Non-histone chromosomal protein 6 (CNAG_06544), Cryptococcus neoformans

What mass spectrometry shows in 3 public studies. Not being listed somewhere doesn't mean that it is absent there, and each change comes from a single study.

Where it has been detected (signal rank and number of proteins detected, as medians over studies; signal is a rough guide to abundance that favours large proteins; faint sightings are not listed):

cultured cells; no. 490 of 2700 (3 studies, 420 to 620)

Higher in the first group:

Cryptococcus neoformans serotype A strains cultured in YPD broth; hypervirulent isolate UgCl422 vs reference strain KN99α: 2.5x (n=4)

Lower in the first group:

Cryptococcus neoformans KN99 cells; DMEM at 37°C and 5% CO2 vs YPD at 30°C, wild type: 7.3x (n=4)